## Trypanosoma cruzi C4B63_19g101 U-rich RNA-binding protein UBP-2

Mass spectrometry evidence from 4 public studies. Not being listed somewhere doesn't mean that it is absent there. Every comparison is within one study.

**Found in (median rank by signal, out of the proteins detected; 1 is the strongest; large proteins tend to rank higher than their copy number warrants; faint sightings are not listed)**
trypomastigotes: no. 160 of 2300 (1 study)
cultured cells (Trypanosoma cruzi with Rattus norvegicus): no. 480 of 3100 (1 study)
cultured cells: no. 1100 of 3200 (1 study)

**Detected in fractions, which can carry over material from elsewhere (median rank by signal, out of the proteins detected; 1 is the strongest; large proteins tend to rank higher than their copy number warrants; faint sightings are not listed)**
cultured cells, soluble fraction: no. 530 of 2000 (1 study)

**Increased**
Trypanosoma cruzi Sylvio X10 amastigotes purified from infected H9-C2 cardiomyocyte cultures vs Trypanosoma cruzi Sylvio X10 epimastigotes from axenic culture; amastigotes vs epimastigotes: 2.3-fold (n=4)
Trypanosoma cruzi Sylvio X10 cell culture-derived trypomastigotes from infected H9-C2 cardiomyocyte cultures vs Trypanosoma cruzi Sylvio X10 epimastigotes from axenic culture; cell-derived trypomastigotes vs epimastigotes: 2.1-fold (n=4)

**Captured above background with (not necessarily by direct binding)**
tag pull-downs from Trypanosoma cruzi Dm28c epimastigotes expressing GFP-tagged proteins; eIF4E3-GFP pull-down vs GFP alone, nutritional stress: 2.6-fold (n=3)